**Vitis vinifera PKS_ER domain-containing protein (VIT_02s0025g03100)**

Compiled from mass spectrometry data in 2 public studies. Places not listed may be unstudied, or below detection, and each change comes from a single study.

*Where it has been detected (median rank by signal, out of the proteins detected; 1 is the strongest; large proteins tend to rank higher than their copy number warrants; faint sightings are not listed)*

• leaf petiole (Vitis vinifera with Grapevine red blotch virus) — rank 2100 of 4000 (1 study)
• leaf petiole — rank 2100 of 3900 (1 study)

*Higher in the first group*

• veraison vs pre-veraison — berry mesocarp of Niagara Rosada grapevine — 3.1× (n=3)
• post-veraison vs pre-veraison — berry mesocarp of Niagara Rosada grapevine — 4.4× (n=3)